**arx-5, Probable actin-related protein 2/3 complex subunit 3, Caenorhabditis elegans**

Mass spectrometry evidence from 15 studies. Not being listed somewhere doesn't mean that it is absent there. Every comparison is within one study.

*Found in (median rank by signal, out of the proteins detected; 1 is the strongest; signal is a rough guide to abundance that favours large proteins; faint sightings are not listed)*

- L4 larva: no. 1600 of 6000 (1 study)
- whole body: no. 1600 of 5100 (6 studies, 1200 to 2000)
- whole animal: no. 1800 of 6000 (1 study)
- embryo: no. 1200 of 1900 (1 study)
- young adult: no. 2100 of 5200 (2 studies, 1500 to 2800)
- whole organism: no. 2000 of 4500 (3 studies, 1900 to 2100)
- dauer larva: no. 1700 of 3100 (1 study)
- larva: no. 2100 of 3300 (1 study)

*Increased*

- added Sip1 vs no added chaperone, in insoluble fraction of lysate from non-synchronized hsp-17 deletion Caenorhabditis elegans heated at 37 °C: 2.1-fold (n=4)
- daf-2(e1370) vs wild type, both at day 15 of adulthood, in whole adult C. elegans worms: 1.8-fold (n=4)